**Negative-mode lipid profile of the olfactory bulb in 3-week-old C57BL/6NCrl mice (rows 1–149 of 298)**

Olfactory bulbs were dissected from PBS-perfused male and female C57BL/6NCrl mice at 3 weeks of age. Lipids from a methanol/MTBE extraction were analysed by reversed-phase LC-MS in negative ion mode.

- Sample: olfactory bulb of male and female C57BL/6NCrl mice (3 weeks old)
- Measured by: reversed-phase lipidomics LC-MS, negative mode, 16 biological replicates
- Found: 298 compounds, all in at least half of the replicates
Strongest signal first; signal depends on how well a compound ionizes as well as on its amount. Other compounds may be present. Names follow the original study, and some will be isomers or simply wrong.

1. FA 18:0
2. PE 18:0_22:6
3. Arachidonic acid
4. PE 18:0_20:4
5. PI 18:0_20:4
6. Cer 36:1;O2
7. PS 18:0_22:6
8. PE P-40:6 or PE O-40:7
9. PC 34:1
10. PE O-36:5 or PE P-36:4
11. Docosahexaenoic acid
12. PE P-38:4 or PE O-38:5
13. PI 16:0_20:4
14. PE O-38:6 or PE P-38:5
15. PE O-38:5 or PE P-38:4
16. PE 18:1_22:6
17. PE 18:1_20:4
18. PE O-40:8 or PE P-40:7
19. PC 36:4
20. PI 18:0_22:6
21. PE P-34:1 or PE O-34:2
22. PE 18:0_22:4
23. PC 38:6
24. PI 18:1_20:4
25. GlcCer 18:1;O2/24:1
26. PC 38:4
27. PE 16:0_18:1
28. PE 18:1_18:1
29. PE 18:0_18:1
30. PG 16:0_18:1
31. PI 16:0_22:6
32. Cer 34:1;O2
33. PS 22:4_22:6
34. PE P-36:1 or PE O-36:2
35. PI 18:0_22:4
36. PS 18:0_20:4
37. PE P-36:2 or PE O-36:3
38. PE O-36:3 or PE P-36:2
39. Linoleic acid
40. PI 16:0_16:0
41. PC 36:2
42. PS 16:0_18:1
43. PS 18:1_18:1
44. Cer 42:2;O2
45. FA 22:4
46. Cer 38:1;O2
47. PS 18:0_18:1
48. PC 34:2
49. Cholesterol sulfate
50. PE 16:0_22:4
51. PE O-40:6 or PE P-40:5
52. LPE 22:6
53. Palmitoleic acid
54. GlcCer 18:1;O2/22:0
55. PE 18:0_22:5
56. FA 20:1
57. PE O-16:0_20:4
58. PS 18:1_20:3
59. SM 42:2;O2
60. Arachidic acid
61. FA 24:0
62. OxPS 18:0_20:5+3O
63. FA 18:2
64. Pentadecylic acid
65. PS 18:0_22:5
66. PE P-40:5 or PE O-40:6
67. Dihomo-gamma-linolenic acid
68. PS 15:1_18:1
69. FA 9:0
70. Margaric acid
71. PC O-34:1
72. PE O-40:9 or PE P-40:8
73. PS 16:0_20:4
74. PE O-34:3 or PE P-34:2
75. Capric acid
76. PC 40:4
77. Behenic acid
78. PE O-39:7 or PE P-39:6
79. PG 18:0_20:4
80. PE O-40:7 or PE P-40:6
81. PE O-16:0_22:4
82. PI 16:0_18:1; detected in 13 of 16
83. PE O-42:7 or PE P-42:6
84. PC O-34:2
85. PE 20:3_20:4
86. PE O-34:1 or PE P-34:0
87. PG 16:0_16:0
88. PG 22:6_22:6
89. PE O-37:7 or PE P-37:6
90. PE 18:1_22:4
91. LPE 20:4
92. SM 40:1;O2
93. PE P-40:4 or PE O-40:5
94. LPC 18:0
95. PE O-18:0_22:4
96. PE O-18:0_20:4
97. SM 38:1;O2
98. OxPE 18:1_20:3+1O
99. Erucic acid
100. PE O-32:1 or PE P-32:0
101. PE O-42:5 or PE P-42:4
102. PE 20:4_22:4
103. FA 22:5
104. PS 22:6_22:6
105. PE O-16:0_18:1
106. FA 20:2
107. PE O-38:7 or PE P-38:6
108. PE P-38:3 or PE O-38:4
109. PE O-40:5 or PE P-40:4
110. PG 16:0_20:4
111. PE 20:1_20:4
112. PI 16:0_16:1; detected in 15 of 16
113. PE 18:2_20:4
114. PE 18:1_20:1
115. PI 18:1_22:6
116. PS O-16:1_22:6 or PS P-16:0_22:6
117. PE 18:0_20:1
118. PE O-42:6 or PE P-42:5
119. PC 38:3
120. PS 16:0_22:5
121. FA 20:3
122. PS 40:7
123. PE O-36:1 or PE P-36:0
124. PG 18:1_18:1
125. Nervonic acid
126. PS 18:0_20:3
127. PI 18:0_22:5
128. SM 36:2;O2
129. PE 16:0_16:0
130. FA 15:0
131. LPE 22:4
132. PC 38:2
133. PG 18:0_18:1
134. PE 18:0_24:4
135. FA 24:4
136. PE O-38:1 or PE P-38:0
137. Cer 34:0;O2
138. Cerotic acid
139. EPA
140. PE 17:0_22:6
141. PI 14:0_16:0
142. PE O-36:6 or PE P-36:5
143. PE O-40:3 or PE P-40:2
144. PI 17:0_20:4
145. PS 17:1_18:1
146. GlcCer 38:1;O2
147. PI 20:1_20:4
148. PE 18:0_24:5
149. PE O-40:2 or PE P-40:1

Docosahexaenoic and arachidonic acid-containing PE, PI and PS species dominate. The myelin-associated hexosylceramide 18:1;O2/24:1 ranks far lower here than in brainstem regions, fitting a region rich in neurons and relatively poor in white matter.